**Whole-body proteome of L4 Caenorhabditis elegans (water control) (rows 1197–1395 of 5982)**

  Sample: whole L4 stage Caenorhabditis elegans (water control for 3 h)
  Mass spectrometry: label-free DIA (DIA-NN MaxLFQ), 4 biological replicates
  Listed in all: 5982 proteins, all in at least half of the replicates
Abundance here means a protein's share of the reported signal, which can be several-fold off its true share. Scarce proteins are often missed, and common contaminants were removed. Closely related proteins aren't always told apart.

rank	gene_or_accession	name	amount (%)
1197	ZK270.2a	Moesin\/ezrin\/radixin homolog 1	0.011
1198	F38E9.5		0.011
1199	ZC64.2		0.011
1200	F25H2.4	MPN domain-containing protein	0.011
1201	Y46G5A.19a	PABS domain-containing protein	0.011
1202	ran-4	Probable nuclear transport factor 2	0.011
1203	ZK1320.3	Uncharacterized protein ZK1320.3	0.011
1204	F42G8.10	NADH dehydrogenase [ubiquinone] 1 beta subcomplex subunit 11, mitochondrial	0.011
1205	F25B5.6	Putative folylpolyglutamate synthase	0.011
1206	irg-7	Protein irg-7	0.011
1207	F41C3.3	long-chain-fatty-acid-CoA ligase	0.011
1208	F10G7.11		0.011
1209	haao-1	3-hydroxyanthranilate 3,4-dioxygenase	0.011
1210	vha-4	V-type proton ATPase 21 kDa proteolipid subunit c''	0.011
1211	unc-43	Calcium/calmodulin-dependent protein kinase type II	0.011
1212	Y73E7A.1a		0.011
1213	F52B10.1a		0.011
1214	F48E8.3	FAD_binding_2 domain-containing protein	0.011
1215	T23B12.3		0.011
1216	F15E11.13	PUD1_2 domain-containing protein	0.011
1217	F09B9.2a		0.011
1218	daf-31	N-alpha-acetyltransferase daf-31	0.011
1219	H43I07.2	RPOLD domain-containing protein	0.011
1220	F49E2.2a	SH3 domain-containing protein	0.011
1221	C55B6.2	J domain-containing protein	0.011
1222	C11D2.7	PUA domain-containing protein	0.011
1223	tric-1B.1	Trimeric intracellular cation channel type 1B.1	0.011
1224	K12H4.3	Ribosome biogenesis protein BRX1 homolog	0.011
1225	ZK1151.1l	GAR domain-containing protein	0.011
1226	W01A11.1a	Epoxide hydrolase	0.011
1227	D2096.2a	PRA1 family protein	0.011
1228	gsnl-1	Gelsolin-like protein 1	0.011
1229	K10C2.3	Peptidase A1 domain-containing protein	0.011
1230	F40A3.6		0.011
1231	T10B5.3a	Utp12 domain-containing protein	0.011
1232	T08G11.1a		0.011
1233	pat-2	Integrin alpha pat-2	0.011
1234	ttr-2	Transthyretin-like protein 2	0.011
1235	misc-1	Mitochondrial 2-oxoglutarate/malate carrier protein	0.011
1236	M88.1	UDP-glucuronosyltransferase	0.011
1237	pptr-1	Serine/threonine-protein phosphatase 2A regulatory subunit pptr-1	0.011
1238	T19H12.2	Acidic leucine-rich nuclear phosphoprotein 32-related protein 2	0.011
1239	K09H11.1		0.011
1240	F46F11.2	CSD domain-containing protein	0.011
1241	K02F3.2	Probable calcium-binding mitochondrial carrier K02F3.2	0.011
1242	ima-2	Importin subunit alpha-2	0.011
1243	R31.2a	ANK_REP_REGION domain-containing protein	0.011
1244	Y37A1B.1a	SAP domain-containing protein	0.011
1245	ufd-1	Ubiquitin fusion degradation protein 1 homolog	0.011
1246	coq-5	2-methoxy-6-polyprenyl-1,4-benzoquinol methylase, mitochondrial	0.011
1247	Y37A1B.5a		0.011
1248	F28A12.4	Peptidase A1 domain-containing protein	0.011
1249	Y71H2AM.4		0.011
1250	nstp-4	UDP-N-acetylglucosamine/UDP-N-acetylgalactosamine transporter nstp-4	0.011
1251	Y51H4A.15	Pre-rRNA-processing protein TSR2 homolog	0.011
1252	ndx-1	Putative nudix hydrolase 1	0.01
1253	M04F3.1	RPA_C domain-containing protein	0.01
1254	C18E9.2a	Translocation protein SEC62	0.01
1255	C52D10.13	Col_cuticle_N domain-containing protein	0.01
1256	mpst-1	Putative thiosulfate sulfurtransferase mpst-1	0.01
1257	Y17G7B.9	PPIase cyclophilin-type domain-containing protein	0.01
1258	F39H2.3	GCV_T domain-containing protein	0.01
1259	F22B8.7	MOSC domain-containing protein	0.01
1260	F19C7.1		0.01
1261	Y57G11C.3	Putative 6-phosphogluconolactonase	0.01
1262	R13A1.2c		0.01
1263	R10E4.2g		0.01
1264	Y63D3A.6b	J domain-containing protein	0.01
1265	tomm-22	Mitochondrial import receptor subunit TOM22 homolog	0.01
1266	mrps-25	Small ribosomal subunit protein mS25	0.01
1267	C34E10.11		0.01
1268	wdr-4	tRNA (guanine-N(7)-)-methyltransferase non-catalytic subunit	0.01
1269	W04G3.1a		0.01
1270	Y25C1A.13		0.01
1271	math-33	Ubiquitin carboxyl-terminal hydrolase 7	0.01
1272	M01E11.5	CSD domain-containing protein	0.01
1273	F52A8.5	Glycine cleavage system H protein	0.01
1274	cpna-1	Copine family protein 1	0.01
1275	ZK1307.8	Glucosidase 2 subunit beta	0.01
1276	ctsa-3.1	Serine carboxypeptidase ctsa-3.1	0.01
1277	ZK829.7	PKS_ER domain-containing protein	0.01
1278	C47D2.2	Cytidine deaminase	0.01
1279	W06D4.5	PX domain-containing protein	0.01
1280	Y71G12B.6a	NAD(P)-bd_dom domain-containing protein	0.01
1281	Y37D8A.2	Putative phospholipase B-like 1	0.01
1282	C29F7.3	UMP-CMP kinase 1	0.01
1283	Y53F4B.39	Beta-lactamase-like protein 2 homolog	0.01
1284	C30H6.7a	2-oxoacid_dh domain-containing protein	0.01
1285	C24H10.5		0.01
1286	C05D11.1	Uncharacterized protein C05D11.1	0.01
1287	Y42H9AR.1	GRASP55_65 domain-containing protein	0.01
1288	F41G4.2a	C-CAP\/cofactor C-like domain-containing protein	0.01
1289	F52B5.1a	Anion exchange protein	0.01
1290	Y71H2AM.13	COesterase domain-containing protein	0.01
1291	ubc-18	Ubiquitin-conjugating enzyme E2 ubc-18	0.01
1292	F28A10.6	Probable acyl-CoA dehydrogenase	0.01
1293	cup-2	Derlin-1	0.01
1294	R07E5.10	MYND-type domain-containing protein	0.01
1295	cdc-42	Cell division control protein 42 homolog	0.01
1296	Y113G7B.23a	SANT domain-containing protein	0.01
1297	ogdh-2	Probable 2-oxoadipate dehydrogenase complex component E1 homolog	0.01
1298	C30H7.2a	Thioredoxin domain-containing protein	0.01
1299	Y53G8AR.9		0.01
1300	Y54G11A.2	Coiled-coil domain-containing protein 25	0.0099
1301	K08H10.9		0.0099
1302	ufc-1	Ubiquitin-fold modifier-conjugating enzyme 1	0.0099
1303	F43G9.9	Calponin-homology (CH) domain-containing protein	0.0099
1304	R11A8.5	Prostaglandin E synthase 2	0.0099
1305	asp-3	Aspartic protease 3	0.0099
1306	ZK1073.1	Uncharacterized protein ZK1073.1	0.0099
1307	npp-10	Nuclear pore complex protein Nup98-Nup96	0.0099
1308	pah-1	Phenylalanine-4-hydroxylase	0.0099
1309	T01D1.4	Probable inactive acireductone dioxygenase 1	0.0098
1310	npl-4.2	Nuclear protein localization protein 4 homolog 2	0.0098
1311	klc-2	Kinesin light chain	0.0098
1312	T03F6.1		0.0098
1313	ned-8	Ubiquitin-like protein NEDD8	0.0098
1314	arl-1	ADP-ribosylation factor-like protein 1	0.0098
1315	ZK652.11	HMA domain-containing protein	0.0098
1316	H25P06.1	Phosphotransferase	0.0098
1317	K07A1.10	Growth arrest and DNA damage-inducible proteins-interacting protein 1	0.0098
1318	rhi-1	Probable rho GDP-dissociation inhibitor	0.0098
1319	C14H10.3a		0.0098
1320	otub-1	Ubiquitin thioesterase otubain-like	0.0098
1321	T23H2.1		0.0098
1322	Y34D9A.1		0.0098
1323	Y57G11C.13		0.0098
1324	Y50D7A.9		0.0098
1325	Y32F6A.5a		0.0097
1326	F38H4.8a		0.0097
1327	C25H3.7a		0.0097
1328	mek-2	Dual specificity mitogen-activated protein kinase kinase mek-2	0.0097
1329	Y82E9BR.15	Elongin-C	0.0097
1330	sur-6	Serine/threonine-protein phosphatase 2A regulatory subunit sur-6	0.0097
1331	Y75B8A.20	Ground-like domain-containing protein	0.0097
1332	mog-2	Probable U2 small nuclear ribonucleoprotein A'	0.0097
1333	T08B1.2a		0.0097
1334	C23F12.1r		0.0097
1335	col-71	Cuticle collagen 71	0.0097
1336	Y46H3A.7a		0.0097
1337	mrps-15	Small ribosomal subunit protein uS15m	0.0097
1338	C02D5.4	Glutathione S-transferase omega	0.0097
1339	F46H5.7c		0.0097
1340	T08B1.3	Aldehyde dehydrogenase	0.0097
1341	lem-2	LEM protein 2	0.0096
1342	B0205.6	Cysteine desulfurase, mitochondrial	0.0096
1343	Y67D8C.5a	HECT-type E3 ubiquitin transferase	0.0096
1344	inx-5	Innexin-5	0.0096
1345	F31F4.15a	FTH domain-containing protein	0.0095
1346	F38A5.2a		0.0095
1347	aos-1	SUMO-activating enzyme subunit aos-1	0.0095
1348	scpl-4	Mitochondrial import inner membrane translocase subunit TIM50	0.0095
1349	C16A3.4	C2H2-type domain-containing protein	0.0095
1350	K08E3.4		0.0095
1351	T27A1.4	Neur_chan_LBD domain-containing protein	0.0095
1352	lon-8	Protein lon-8	0.0095
1353	ZK328.2	Tr-type G domain-containing protein	0.0094
1354	dad-1	Dolichyl-diphosphooligosaccharide--protein glycosyltransferase subunit dad-1	0.0094
1355	K08D10.4		0.0094
1356	B0228.7	S-methyl-5'-thioadenosine phosphorylase	0.0094
1357	M01D7.7a		0.0094
1358	Y71F9AM.4a	Conserved oligomeric Golgi complex subunit 3	0.0094
1359	W09H1.5	Enoyl-[acyl-carrier-protein] reductase, mitochondrial	0.0094
1360	cest-33	Esterase cest-33	0.0094
1361	metr-1	Probable methionine synthase	0.0094
1362	W07E6.2a	NLE domain-containing protein	0.0094
1363	R03E1.2		0.0094
1364	F46G10.1a	BTB domain-containing protein	0.0094
1365	F38A1.8	SRP54 domain-containing protein	0.0094
1366	col-38	Cuticle collagen 38	0.0093
1367	C16C10.4	Probable histone deacetylase complex subunit SAP18	0.0093
1368	F41E7.5		0.0093
1369	Y37E3.11a	Ethanolamine-phosphate cytidylyltransferase	0.0093
1370	tni-3	Troponin I 3	0.0093
1371	T12B3.3	GP-PDE domain-containing protein	0.0093
1372	B0035.15	Uncharacterized protein B0035.15	0.0093
1373	ifd-1	Intermediate filament protein ifd-1	0.0093
1374	F07F6.4	Uncharacterized protein F07F6.4	0.0093
1375	mrps-14	Small ribosomal subunit protein uS14m	0.0093
1376	T09A5.5	Uncharacterized protein T09A5.5	0.0093
1377	Y71H2B.10	AP complex subunit beta	0.0093
1378	ZK550.6	Probable phytanoyl-CoA dioxygenase	0.0093
1379	F17C11.10	Mcl1_mid domain-containing protein	0.0092
1380	K04C2.2		0.0092
1381	F09B12.1b		0.0092
1382	B0350.2a		0.0092
1383	ugt-58	Putative UDP-glucuronosyltransferase ugt-58	0.0092
1384	acdh-11	Acyl-CoA dehydrogenase family member 11	0.0092
1385	cah-5	Putative carbonic anhydrase 5	0.0092
1386	F20D6.4d	SERPIN domain-containing protein	0.0092
1387	epg-3	Ectopic P granules protein 3	0.0092
1388	C53D5.5a		0.0092
1389	mrpl-24	Large ribosomal subunit protein uL24m	0.0092
1390	atx-2	Ataxin-2 homolog	0.0091
1391	Y55F3BR.6b	SHSP domain-containing protein	0.0091
1392	emg-1	Ribosomal RNA small subunit methyltransferase nep-1	0.0091
1393	ufm-1	Ubiquitin-fold modifier 1	0.0091
1394	bag-1	BAG family molecular chaperone regulator 1	0.0091
1395	Y47G6A.21		0.0091